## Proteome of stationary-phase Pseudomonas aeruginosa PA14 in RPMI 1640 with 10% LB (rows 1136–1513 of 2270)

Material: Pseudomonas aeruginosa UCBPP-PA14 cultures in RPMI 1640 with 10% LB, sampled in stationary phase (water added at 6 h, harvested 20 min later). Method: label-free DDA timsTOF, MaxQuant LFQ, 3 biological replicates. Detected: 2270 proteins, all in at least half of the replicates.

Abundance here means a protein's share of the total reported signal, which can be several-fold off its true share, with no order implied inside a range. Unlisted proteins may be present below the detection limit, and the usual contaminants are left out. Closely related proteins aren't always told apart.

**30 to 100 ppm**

| gene | accession | protein name |
| --- | --- | --- |
| aguB | A0A0H2ZKM5 | N-carbamoylputrescine amidohydrolase |
| algB | A0A0H2ZJR9 | Two-component response regulator AlgB |
| algZ | A0A0H2ZEB1 | DNA binding-protein |
| allA | Q02JZ7 | Ureidoglycolate lyase |
| amiB | A0A0H2ZI41 | N-acetylmuramoyl-L-alanine amidase |
| amn | A0A0H2ZFN6 | AMP nucleosidase |
| aptA | A0A0H2ZK66 | Beta-alanine--pyruvate transaminase |
| argB | Q02E39 | Acetylglutamate kinase |
| aspC | A0A0H2ZHV0 | Aminotransferase |
| atpF | Q02DF0 | ATP synthase subunit b |
| cadA | A0A0H2ZF06 | Putative metal-transporting P-type ATPase |
| cbrB | A0A0H2ZI15 | Two-component response regulator CbrB |
| ccoO | A0A0H2Z8T6 | Putative cytochrome c oxidase, cbb3-type, subunit II |
| ccoP | A0A0H2Z954 | Cbb3-type cytochrome c oxidase subunit |
| ccpR | A0A0H2ZH77 | Cytochrome c551 peroxidase |
| cheA | A0A0H2Z8U8 | Histidine kinase |
| clpA | A0A0H2ZLE4 | Putative ClpA/B protease ATP binding subunit |
| clpS | Q02NB3 | ATP-dependent Clp protease adapter protein ClpS |
| cobO | A0A0H2Z835 | Corrinoid adenosyltransferase |
| codA | A0A0H2ZLC4 | Cytosine deaminase |
| colR | A0A0H2ZGV0 | Putative DNA-binding response regulator ColR |
| csdA | A0A0H2ZEV8 | Putative cysteine sulfinate desulfinase |
| csrA | Q02I65 | Translational regulator CsrA |
| csuC | A0A0H2ZHJ9 | Putative pili assembly chaperone |
| cti | A0A0H2Z9M1 | Fatty acyl cis-trans isomerase |
| ctpA | A0A0H2ZIK7 | Putative carboxyl-terminal protease |
| cumA | A0A0H2ZF29 | Putative multicopper oxidase |
| cyp23 | A0A0H2ZDS4 | Cytochrome P450 |
| cysE | A0A0H2ZF79 | Serine O-acetyltransferase |
| cysI | A0A0H2ZA28 | Sulfite reductase |
| cysQ | A0A0H2ZIZ4 | 3(2),5-bisphosphate nucleotidase CysQ |
| dacC | A0A0H2ZFH3 | Serine-type D-Ala-D-Ala carboxypeptidase |
| dctP | A0A0H2ZHG9 | Putative C4-dicarboxylate-binding protein |
| dgt | A0A0H2Z7X2 | Probable deoxyguanosinetriphosphate triphosphohydrolase |
| dipZ2 | A0A0H2ZAE4 | Thiol:disulfide interchange protein DsbD |
| dnaA | Q02V80 | Chromosomal replication initiator protein DnaA |
| dnaJ | Q02FR2 | Chaperone protein DnaJ |
| epd | A0A0H2ZL79 | D-erythrose 4-phosphate dehydrogenase |
| fdhA | A0A0H2ZJC2 | Glutathione-independent formaldehyde dehydrogenase |
| ffh | A0A0H2ZF03 | Signal recognition particle protein |
| fimV | A0A0H2ZC68 | Motility hub protein FimV |
| fkbP-1 | A0A0H2ZEY5 | Peptidyl-prolyl cis-trans isomerase |
| fklB | A0A0H2ZHE1 | Peptidyl-prolyl cis-trans isomerase |
| fleN | A0A0H2Z8F9 | Flagellar synthesis regulator FleN |
| fleQ | A0A0H2Z7X4 | Transcriptional regulator FleQ |
| flgD | A0A0H2Z7T3 | Basal-body rod modification protein FlgD |
| flgK | A0A0H2Z7T8 | Flagellar hook-associated protein 1 |
| flgL | A0A0H2Z7W6 | Flagellar hook-associated protein type 3 FlgL |
| fliG | A0A0H2Z7V2 | Flagellar motor switch protein FliG |
| fliN | A0A0H2Z8E6 | Flagellar motor switch protein FliN |
| fliS | A0A0H2Z6T1 | Flagellar secretion chaperone FliS |
| folA | A0A0H2ZJZ7 | Dihydrofolate reductase |
| folC | A0A0H2ZDG0 | Dihydrofolate synthase/folylpolyglutamate synthase |
| folX | A0A0H2ZEG5 | D-erythro-7,8-dihydroneopterin triphosphate epimerase |
| fpvB | A0A0H2ZFZ5 | Type I ferripyoverdine receptor, FpvB |
| fruR | A0A0H2ZEL0 | Catabolite repressor/activator |
| gapB | A0A0H2ZBA0 | Putative glyceraldehyde-3-phosphate dehydrogenase |
| gcd | A0A0H2ZB70 | Glucose dehydrogenase |
| glgX | A0A0H2ZAR3 | Putative glycosyl hydrolase |
| gntR | A0A0H2ZA03 | Transcriptional regulator GntR |
| gnyR | A0A0H2Z961 | Regulatory gene of gnyRDBHAL cluster, GnyR |
| gpo | A0A0H2ZBG7 | Glutathione peroxidase |
| greB | A0A0H2ZCU4 | Transcription elongation factor GreB |
| gshA | Q02EG1 | Glutamate--cysteine ligase |
| gyrA | A0A0H2ZCA6 | DNA gyrase subunit A |
| gyrB | A0A0H2ZJS1 | DNA gyrase subunit B |
| hasR | A0A0H2ZE02 | Haem uptake outer membrane receptor HasR |
| hemD | A0A0H2ZIY8 | Uroporphyrinogen-III synthase |
| hemE | Q02EY3 | Uroporphyrinogen decarboxylase |
| hemX | A0A0H2ZJ90 | Putative uroporphyrin-III C-methyltransferase |
| hflC | A0A0H2ZIC7 | Protein HflC |
| holA | A0A0H2ZEJ7 | DNA polymerase III subunit delta |
| hscA | Q02RW4 | Chaperone protein HscA homolog |
| hslO | Q02EH1 | 33 kDa chaperonin |
| hslU | Q02EW3 | ATP-dependent protease ATPase subunit HslU |
| ibpA | A0A0H2ZDI9 | Putative small heat shock protein |
| ilvA1 | A0A0H2ZL26 | L-threonine dehydratase |
| katB | A0A0H2ZHQ1 | Catalase |
| lasR | A0A0H2Z901 | Transcriptional regulator LasR |
| ldhA | A0A0H2Z739 | D-lactate dehydrogenase (Fermentative) |
| lon | A0A0H2Z9W7 | Lon protease |
| lptD | Q02TG8 | LPS-assembly protein LptD |
| lrp | A0A0H2ZJD8 | Leucine responsive regulatory protein |
| mazG | A0A0H2Z697 | Uncharacterized protein |
| merR | A0A0H2ZEV9 | Mercuric resistance operon regulatory protein |
| metY | A0A0H2ZHF7 | Homocysteine synthase |
| mexB | A0A0H2ZLB4 | Efflux pump membrane transporter |
| minC | Q02Q74 | Probable septum site-determining protein MinC |
| mnmA | Q02NB8 | tRNA-specific 2-thiouridylase MnmA |
| moeA2 | A0A0H2ZD93 | Molybdopterin molybdenumtransferase |
| mpl | A0A0H2ZLZ2 | UDP-N-acetylmuramate--L-alanyl-gamma-D-glutamyl-meso-2,6-diaminoheptandioate ligase |
| msrP | A0A0H2ZHZ3 | Protein-methionine-sulfoxide reductase catalytic subunit MsrP |
| murG | Q02H28 | UDP-N-acetylglucosamine--N-acetylmuramyl-(pentapeptide) pyrophosphoryl-undecaprenol N-acetylglucosamine transferase |
| murI | Q02G12 | Glutamate racemase |
| nadA | Q02IG9 | Quinolinate synthase |
| nadK | Q02PQ1 | NAD kinase |
| nagA | A0A0H2ZF20 | Putative N-acetylglucosamine-6-phosphate deacetylase |
| narL | A0A0H2ZF59 | Putative nitrate/nitrite response regulator NarL |
| nqrA | Q02PG3 | Na(+)-translocating NADH-quinone reductase subunit A |
| nrdB | A0A0H2Z7Z1 | Ribonucleoside-diphosphate reductase subunit beta |
| nth | A0A0H2ZEF6 | Endonuclease III |
| nuoG | A0A0H2ZAY4 | NADH-quinone oxidoreductase |
| obg | Q02GB1 | GTPase Obg |
| ompH | A0A0H2ZIF7 | Putative outer membrane efflux protein |
| opdO | A0A0H2ZAK8 | Putative outer membrane porin |
| opdQ | A0A0H2ZD83 | Putative outer membrane porin |
| oprC | A0A0H2ZEY4 | Outer membrane copper receptor OprC |
| oprH | A0A0H2Z863 | PhoP/Q and low Mg2+ inducible outer membrane prote |
| oprM | A0A0H2ZKJ8 | Major intrinsic multiple antibiotic resistance efflux outer membrane protein OprM |
| orfM | A0A0H2ZC92 | Putative NAD dependent epimerase/dehydratase |
| orn | Q02F67 | Oligoribonuclease |
| PA14_00160 | A0A0H2ZIW8 | Putative tetratricopeptide repeat domain |
| PA14_00650 | A0A0H2ZIZ5 | Cupin domain-containing protein |
| PA14_01440 | A0A0H2ZKC7 | 2-hydroxychromene-2-carboxylate isomerase |
| PA14_01830 | Q02UT0 | Adenine deaminase |
| PA14_02130 | Q02UQ8 | Uncharacterized protein PA14_02130 |
| PA14_03360 | A0A0H2ZK79 | DUF3944 domain-containing protein |
| PA14_04290 | A0A0H2ZKW1 | Putative integral membrane protein |
| PA14_04890 | A0A0H2ZL01 | Putative zinc protease |
| PA14_05280 | Q02U08 | Putative pre-16S rRNA nuclease |
| PA14_05480 | A0A0H2ZKJ4 | Putative monoamine oxidase |
| PA14_06310 | A0A0H2ZL27 | Glycine cleavage system transcriptional repressor |
| PA14_06580 | A0A0H2ZL39 | Pyrroloquinoline quinone biosynthesis protein PqqE |
| PA14_06990 | A0A0H2ZKG2 | Putative exported protein |
| PA14_07310 | A0A0H2ZL89 | Putative hydrolase |
| PA14_07380 | A0A0H2ZL94 | DUF6985 domain-containing protein |
| PA14_08050 | A0A0H2ZLD7 | Putative tail fiber protein |
| PA14_08380 | A0A0H2ZL25 | Putative redox protein |
| PA14_08500 | A0A0H2ZLG5 | Putative integral membrane protein |
| PA14_09380 | A0A0H2ZF74 | Putative transporter |
| PA14_09790 | A0A0H2ZG74 | Putative transcriptional regulator |
| PA14_10480 | A0A0H2ZFV3 | Putative transcriptional regulator |
| PA14_10560 | A0A0H2ZEV4 | DUF934 domain-containing protein |
| PA14_10730 | A0A0H2ZFT2 | AMP nucleosidase |
| PA14_11490 | A0A0H2ZEN4 | TIGR02281 family clan AA aspartic protease |
| PA14_11680 | A0A0H2ZFX6 | Probable two-component regulator |
| PA14_11750 | A0A0H2ZFJ6 | Probable acetyltransferase |
| PA14_12160 | A0A0H2ZFU8 | Putative murein transglycosylase |
| PA14_12300 | A0A0H2ZFG3 | Putative Mg2+ and Co2+ transporter CorC |
| PA14_12570 | A0A0H2ZFN2 | Probable AsnC-family transcriptional regulator |
| PA14_12740 | A0A0H2ZEG6 | DUF2076 domain-containing protein |
| PA14_13600 | A0A0H2ZFK6 | Putative binding protein component of ABC transpor |
| PA14_13650 | A0A0H2ZFF2 | Putative sugar phosphatase |
| PA14_14170 | A0A0H2ZF32 | Putative glutathione S-transferase |
| PA14_14270 | A0A0H2ZE65 | Putative hydrolase, isochorismatase family |
| PA14_14860 | A0A0H2ZEZ2 | HTH cro/C1-type domain-containing protein |
| PA14_15600 | A0A0H2ZDX8 | Bacteriophage T5 Orf172 DNA-binding domain-containing protein |
| PA14_15860 | A0A0H2ZDV9 | Putative NUDIX hydrolase |
| PA14_15870 | A0A0H2ZF16 | Putative acetyltransferase |
| PA14_16130 | A0A0H2ZEZ5 | Putative carnitine dehydratase |
| PA14_16140 | A0A0H2ZF40 | DUF2170 family protein |
| PA14_16340 | A0A0H2ZER2 | Multidrug ABC transporter ATPase |
| PA14_16360 | A0A0H2ZEY6 | Putative oxidase |
| PA14_18020 | A0A0H2ZDD4 | Putative phenazine biosynthesis protein, PhzF family |
| PA14_18050 | A0A0H2ZEK8 | Secreted protein |
| PA14_18070 | A0A0H2ZED1 | Putative periplasmic metal-binding protein |
| PA14_18590 | Q02R10 | UPF0246 protein PA14_18590 |
| PA14_18800 | A0A0H2ZD88 | Putative heavy metal binding protein |
| PA14_19430 | A0A0H2ZD56 | Putative acyl-CoA thiolase |
| PA14_19450 | Q02QU2 | UPF0502 protein PA14_19450 |
| PA14_19830 | A0A0H2ZD23 | DUF1329 domain-containing protein |
| PA14_19940 | A0A0H2ZEE0 | Secreted protein |
| PA14_21120 | A0A0H2ZDZ5 | Secreted protein |
| PA14_21840 | A0A0H2ZDW7 | Putative periplasmic binding protein |
| PA14_22870 | A0A0H2ZCC7 | Uncharacterized protein |
| PA14_23420 | A0A0H2ZDI1 | Putative zinc-binding dehydrogenase |
| PA14_23480 | A0A0H2ZDM5 | Putative competence protein |
| PA14_23630 | A0A0H2ZDH0 | Putative thioesterase |
| PA14_24310 | A0A0H2ZDD6 | Putative BNR/Asp-box repeat protein |
| PA14_24370 | A0A0H2ZDD0 | Alpha/beta hydrolase |
| PA14_24620 | A0A0H2ZD92 | Uncharacterized protein |
| PA14_24730 | Q02PK7 | Deoxyguanosinetriphosphate triphosphohydrolase-like protein |
| PA14_24970 | Q02PI7 | Probable lipid kinase YegS-like |
| PA14_25410 | A0A0H2ZD81 | Phosphodiesterase |
| PA14_25790 | A0A0H2ZCV2 | Putative selenocysteine lyase |
| PA14_25840 | A0A0H2ZCU5 | Electron transfer flavoprotein-ubiquinone oxidoreductase |
| PA14_26190 | A0A0H2ZD01 | Alpha/beta hydrolase |
| PA14_26310 | A0A0H2ZCZ3 | Putative short-chain dehydrogenase |
| PA14_26960 | A0A0H2ZBK5 | Putative acyl-CoA thioesterase |
| PA14_27560 | A0A0H2ZCR6 | Putative ATPase |
| PA14_27570 | A0A0H2ZCH1 | Putative GAF domain-containing protein |
| PA14_27930 | A0A0H2ZBD9 | PilZ domain-containing protein |
| PA14_27940 | A0A0H2ZCR0 | Putative two-component response regulator |
| PA14_28280 | A0A0H2ZBB1 | Putative phenazine biosynthesis protein, PhzF family |
| PA14_28340 | A0A0H2ZCM5 | Putative peroxidase |
| PA14_28520 | A0A0H2ZCJ3 | Uncharacterized protein |
| PA14_28950 | A0A0H2ZCF3 | CENP-V/GFA domain-containing protein |
| PA14_29240 | A0A0H2ZC46 | Putative hydrolase |
| PA14_29470 | A0A0H2ZCB9 | Methyltransferase type 11 domain-containing protein |
| PA14_29730 | A0A0H2ZC88 | Putative two-component response regulator |
| PA14_32350 | A0A0H2ZAF9 | Ankyrin repeat domain-containing protein |
| PA14_32670 | A0A0H2ZBN3 | Fumarylacetoacetase-like C-terminal domain-containing protein |
| PA14_32905 | A0A0H2ZKS9 | Enterochelin esterase N-terminal domain-containing protein |
| PA14_33160 | Q02MN4 | Uncharacterized protein PA14_33160 |
| PA14_33420 | A0A0H2ZBI8 | Putative hydrolase |
| PA14_33730 | A0A0H2ZBG3 | Putative dipeptidase |
| PA14_33770 | A0A0H2ZB77 | Putative ABC export system, membrane fusion protein |
| PA14_34250 | A0A0H2ZBC2 | Putative glycerophosphoryl diester phosphodiesterase |
| PA14_34330 | A0A0H2ZB97 | Putative transmembrane protein |
| PA14_34490 | A0A0H2ZB23 | Putative acyl-CoA dehydrogenase |
| PA14_34830 | A0A0H2ZB80 | Putative regulatory protein |
| PA14_35810 | A0A0H2ZAX7 | Phage Gp37/Gp68 family protein |
| PA14_35840 | Q02M20 | Uncharacterized protein PA14_35840 |
| PA14_35850 | A0A0H2ZB06 | Uncharacterized protein |
| PA14_35880 | A0A0H2ZAX2 | Probable aldehyde dehydrogenase |
| PA14_35890 | A0A0H2ZAR0 | Putative aminotransferase |
| PA14_36820 | A0A0H2ZAQ4 | Stress-induced protein |
| PA14_37290 | A0A0H2ZAI8 | Putative allophanate hydrolase subunit 1 |
| PA14_37310 | A0A0H2Z9F2 | Putative allophanate hydrolase subunit 2 |
| PA14_37770 | A0A0H2ZAI3 | Putative hydrolase |
| PA14_37780 | A0A0H2ZAE1 | DUF218 domain-containing protein |
| PA14_39070 | A0A0H2ZAE3 | Peptidase inhibitor I78 family protein |
| PA14_40030 | A0A0H2Z8W6 | Putative enzyme |
| PA14_40110 | A0A0H2Z9S1 | Secreted protein |
| PA14_42090 | A0A0H2Z8I8 | Putative acyl-CoA thiolase |
| PA14_42120 | A0A0H2Z9B5 | Putative cytochrome c protein |
| PA14_42180 | A0A0H2Z9B0 | Glutamine amidotransferase type-1 domain-containing protein |
| PA14_43190 | A0A0H2Z9I1 | Probable oxidoreductase |
| PA14_43250 | A0A0H2Z9H6 | CENP-V/GFA domain-containing protein |
| PA14_43290 | A0A0H2Z890 | Putative lipoprotein |
| PA14_44130 | A0A0H2Z972 | Putative exonuclease |
| PA14_44480 | A0A0H2Z9C0 | Uncharacterized protein |
| PA14_44580 | A0A0H2Z918 | CbrC family protein |
| PA14_44780 | A0A0H2Z978 | Putative transcriptional regulator |
| PA14_45120 | A0A0H2Z8J9 | DUF1937 domain-containing protein |
| PA14_45430 | A0A0H2Z8H7 | Putative short-chain dehydrogenase |
| PA14_46240 | A0A0H2Z8B8 | Putative mechanosensitive ion channel family protein |
| PA14_46520 | A0A0H2Z7I2 | Lipoprotein |
| PA14_46540 | A0A0H2Z8A6 | phospholipase D |
| PA14_46550 | A0A0H2Z8S7 | Possible ribonuclease |
| PA14_46620 | A0A0H2Z7H2 | Putative pyridine nucleotide-disulphide oxidoreductase |
| PA14_47130 | A0A0H2Z8I4 | DUF883 domain-containing protein |
| PA14_48010 | A0A0H2Z8K6 | Putative semialdehyde dehydrogenase |
| PA14_48020 | A0A0H2Z814 | Putative L-malate dehydrogenase |
| PA14_48420 | A0A0H2Z8D1 | Putative transcriptional regulator |
| PA14_48710 | A0A0H2Z7X5 | DUF1857 family protein |
| PA14_48730 | A0A0H2Z891 | Putative pirin protein |
| PA14_49400 | A0A0H2Z7Z4 | Uncharacterized protein |
| PA14_49960 | A0A0H2Z6V1 | LprI domain-containing protein |
| PA14_50630 | A0A0H2Z7S2 | Lipoprotein |
| PA14_50810 | A0A0H2Z6N3 | Probable outer membrane protein |
| PA14_50860 | A0A0H2Z6N0 | Collagen-like protein |
| PA14_50880 | A0A0H2Z7G1 | Probable outer membrane protein |
| PA14_51190 | A0A0H2Z7V6 | Thiolase C-terminal domain-containing protein |
| PA14_51260 | A0A0H2Z6G9 | Putative lipoprotein |
| PA14_51320 | A0A0H2Z7U6 | Putative beta-barrel assembly-enhancing protease |
| PA14_52280 | A0A0H2Z7E0 | Uncharacterized protein |
| PA14_53230 | A0A0H2Z6V6 | Probable oxidoreductase |
| PA14_53820 | A0A0H2Z601 | N-acetylmuramoyl-L-alanine amidase |
| PA14_53840 | A0A0H2Z6Q4 | DUF3509 domain-containing protein |
| PA14_54510 | A0A0H2Z6L5 | Probable two-component response regulator |
| PA14_56590 | A0A0H2ZGK0 | Putative universal stress protein |
| PA14_56620 | A0A0H2ZGD0 | Putative transcriptional regulator |
| PA14_57060 | A0A0H2ZGN0 | Peptide chain release factor RF-3 |
| PA14_57480 | A0A0H2ZGY2 | Putative lipoprotein |
| PA14_57680 | A0A0H2ZGR3 | Putative hydrolase |
| PA14_57830 | A0A0H2ZGR0 | STAS domain-containing protein |
| PA14_58250 | A0A0H2ZGM4 | Putative membrane protein |
| PA14_58410 | A0A0H2ZH48 | Putative outer membrane porin |
| PA14_58580 | Q02GS6 | PKHD-type hydroxylase PA14_58580 |
| PA14_59050 | Q02GN4 | Nucleoid-associated protein PA14_59050 |
| PA14_59190 | A0A0H2ZHB2 | Uncharacterized protein |
| PA14_60200 | A0A0H2ZG91 | Purine nucleoside phosphorylase |
| PA14_60920 | A0A0H2ZHH3 | Putative cobalamin synthesis protein/P47K family protein |
| PA14_60970 | A0A0H2ZHP7 | Cyclic diguanosine monophosphate-binding protein |
| PA14_61130 | A0A0H2ZHQ5 | Putative cytochrome c |
| PA14_62190 | A0A0H2ZHT0 | Tetratricopeptide repeat protein |
| PA14_62240 | A0A0H2ZHL2 | Pentapeptide repeat-containing protein |
| PA14_62390 | A0A0H2ZI07 | Putative metal-binding protein |
| PA14_63340 | A0A0H2ZHZ2 | Putative lipoprotein |
| PA14_64010 | A0A0H2ZHV7 | Putative isopentenyldiphosphate isomerase |
| PA14_64030 | A0A0H2ZI98 | DUF2333 family protein |
| PA14_65520 | A0A0H2ZI89 | Molecular chaperone |
| PA14_65570 | A0A0H2ZII6 | Histidine kinase |
| PA14_65640 | A0A0H2ZI57 | Phytase-like domain-containing protein |
| PA14_65795 | A0A0H2ZL86 | Probable acetolactate synthase large subunit |
| PA14_66010 | A0A0H2ZI86 | Putative oxidoreductase |
| PA14_67400 | A0A0H2ZIJ4 | Putative ABC transporter, periplasmic substrate-binding protein |
| PA14_67470 | A0A0H2ZHK8 | DUF924 domain-containing protein |
| PA14_69720 | A0A0H2ZJA1 | Putative hydrolase |
| PA14_70350 | A0A0H2ZJD7 | Putative thioesterase |
| PA14_70560 | A0A0H2ZI92 | Putative transcriptional regulator, LysR family |
| PA14_70790 | A0A0H2ZJG2 | Putative two-component response regulator |
| PA14_70930 | A0A0H2ZJ67 | Putative long-chain acyl-CoA thioester hydrolase |
| PA14_72050 | A0A0H2ZIL9 | Methyltransferase type 11 domain-containing protein |
| PA14_72130 | A0A0H2ZJI1 | CENP-V/GFA domain-containing protein |
| PA14_72220 | A0A0H2ZJQ9 | Amino acid abc transporter substrate-binding paat family protein |
| PA14_72540 | A0A0H2ZJF7 | Vitamin B12-dependent ribonucleotide reductase |
| PA14_72870 | A0A0H2ZJW3 | Putative glutamate-1-semialdehyde aminotransferase |
| PA14_72930 | A0A0H2ZJW8 | Tim44-like domain-containing protein |
| pabC | A0A0H2ZCV9 | 4-amino-4-deoxychorismate lyase |
| panB2 | Q02FU3 | 3-methyl-2-oxobutanoate hydroxymethyltransferase 2 |
| panC | Q02FU2 | Pantothenate synthetase |
| pchP | A0A0H2ZJA9 | Phosphorylcholine phosphatase |
| pctC | A0A0H2ZGG1 | Chemotactic transducer PctC |
| pdxA | A0A0H2ZLL0 | 4-hydroxythreonine-4-phosphate dehydrogenase |
| pdxY | Q02DJ3 | Pyridoxal kinase PdxY |
| pheA | A0A0H2ZDL6 | Bifunctional chorismate mutase/prephenate dehydratase |
| pheC | A0A0H2ZEJ4 | Cyclohexadienyl dehydratase |
| pheT | A0A0H2ZC85 | Phenylalanine--tRNA ligase beta subunit |
| phnB | A0A0H2Z7L1 | Anthranilate synthase component II |
| phnD | A0A0H2ZDX5 | Binding protein component of ABC phosphonate transporter |
| phzE1 | A0A0H2ZG56 | Phenazine biosynthesis protein PhzE |
| phzG2 | A0A0H2Z9T7 | Probable pyridoxamine 5-phosphate oxidase |
| phzH | A0A0H2ZJN6 | Potential phenazine-modifying enzyme |
| pilQ | A0A0H2ZIP5 | Type 4 fimbrial biogenesis outer membrane protein PilQ |
| pilZ | A0A0H2ZD30 | Type 4 fimbrial biogenesis protein PilZ |
| pirA | A0A0H2Z7E4 | Siderophore receptor protein |
| pncB2 | A0A0H2ZGU3 | Nicotinate phosphoribosyltransferase |
| polA | A0A0H2ZJK7 | DNA polymerase I |
| ppc | A0A0H2ZEW7 | Phosphoenolpyruvate carboxylase |
| ppiC1 | A0A0H2ZA78 | Peptidylprolyl isomerase |
| ppiD | A0A0H2ZA00 | Peptidylprolyl isomerase |
| ppk | A0A0H2ZJ53 | Polyphosphate kinase |
| pqqB | Q02LD3 | Coenzyme PQQ synthesis protein B |
| pqsH | Q02N79 | 2-heptyl-3-hydroxy-4(1H)-quinolone synthase |
| prfA | Q02G09 | Peptide chain release factor 1 |
| prfC | Q02S69 | Peptide chain release factor 3 |
| pth | Q02G02 | Peptidyl-tRNA hydrolase |
| purU1 | A0A0H2ZG95 | Formyltetrahydrofolate deformylase |
| pvdD | A0A0H2ZA75 | Pyoverdine synthetase D |
| pvdE | A0A0H2ZBG6 | Pyoverdine biosynthesis protein PvdE |
| pyoS3A | A0A0H2Z852 | Pyocin killing protein |
| pyrH | Q02RC6 | Uridylate kinase |
| queC | Q02ID8 | 7-cyano-7-deazaguanine synthase |
| queF | Q02NW3 | NADPH-dependent 7-cyano-7-deazaguanine reductase |
| rbsK | A0A0H2ZA34 | Ribokinase |
| recR | Q02K17 | Recombination protein RecR |
| rhlE | A0A0H2ZK67 | ATP-dependent RNA helicase RhlE |
| ribA | Q02SL4 | GTP cyclohydrolase-2 |
| ribC | A0A0H2ZFM3 | Riboflavin synthase alpha chain |
| rimP | Q02FS6 | Ribosome maturation factor RimP |
| rmd | A0A0H2ZIL5 | Oxidoreductase Rmd |
| rmlD | A0A0H2ZHP4 | dTDP-4-dehydrorhamnose reductase |
| rnhA | Q02KV8 | Ribonuclease H |
| rnr | A0A0H2ZI34 | Ribonuclease R |
| rpoS | A0A0H2ZEU1 | RNA polymerase sigma factor RpoS |
| rrmA | A0A0H2Z858 | rRNA methyltransferase |
| rsmH | Q02H20 | Ribosomal RNA small subunit methyltransferase H |
| ruvA | Q02IC8 | Holliday junction branch migration complex subunit RuvA |
| secA | Q02H37 | Protein translocase subunit SecA |
| secD | A0A0H2ZF84 | Protein translocase subunit SecD |
| secF | A0A0H2ZFD4 | Protein-export membrane protein SecF |
| slt | A0A0H2ZDA0 | Putative soluble lytic transglycosylase |
| slyA | A0A0H2ZE38 | Putative transcriptional regulator, MarR family |
| srkA | A0A0H2ZKP1 | Stress response kinase A |
| srpL | A0A0H2ZBA5 | Putative sulfonate ABC transporter, periplasmic sulfonate-binding protein |
| ssuA | A0A0H2ZAU9 | Putative periplasmic aliphatic sulfonate-binding protein |
| sufE | A0A0H2ZES2 | Putative Fe-S center assembly protein |
| suhB | A0A0H2ZE36 | Inositol-1-monophosphatase |
| sun | A0A0H2ZJY3 | 16S rRNA m5C967 methyltransferase |
| tag | A0A0H2ZIW5 | DNA-3-methyladenine glycosidase I |
| thyA | Q02U73 | Thymidylate synthase |
| tnpT | A0A0H2Z9R3 | Cointegrate resolution protein T |
| trmA | Q02FV3 | tRNA/tmRNA (uracil-C(5))-methyltransferase |
| trmJ | A0A0H2ZF87 | tRNA (cytidine/uridine/adenosine-2'-O-)-methyltransferase TrmJ |
| trpE | A0A0H2ZLM7 | Anthranilate synthase component 1 |
| truA | A0A0H2ZDI2 | tRNA pseudouridine synthase A |
| trx-1 | A0A0H2ZEP3 | Putative thioredoxin |
| typA | A0A0H2ZIV2 | 50S ribosomal subunit assembly factor BipA |
| ubiB | A0A0H2ZJ48 | Putative aromatic hydrocarbon reductase |
| uhpA | A0A0H2ZLT6 | Putative two-component response regulator |
| vfr | A0A0H2ZLY6 | Cyclic AMP receptor-like protein |
| waaC | A0A0H2ZID3 | Lipopolysaccharide heptosyltransferase I |
| waaG | A0A0H2ZIJ8 | Lipopolysaccharide core biosynthesis protein WaaG |
| wbpM | A0A0H2ZDH7 | Nucleotide sugar epimerase/dehydratase WbpM |
| wspR | A0A0H2ZEX4 | Probable two-component response regulator |
| ybeY | Q02SF0 | Endoribonuclease YbeY |
| ycgB | A0A0H2ZLS6 | Putative sporulation protein |
| yciK | A0A0H2ZDJ2 | Putative oxidoreductase, short-chain dehydrogenase/reductase family |
| yciL | A0A0H2ZDJ6 | Pseudouridine synthase |
| ydiU | Q02EZ4 | Protein nucleotidyltransferase YdiU |
| yfcG | A0A0H2Z7P9 | Probable glutathione S-transferase |
| yfdZ | A0A0H2ZHU5 | Putative aminotransferase |
| yliJ | A0A0H2ZKT7 | Probable glutathione S-transferase |
| yqjG | A0A0H2ZC02 | Putative glutathione S-transferase |
| yrbH | A0A0H2ZGR5 | Arabinose 5-phosphate isomerase |
| zipA | Q02K11 | Cell division protein ZipA |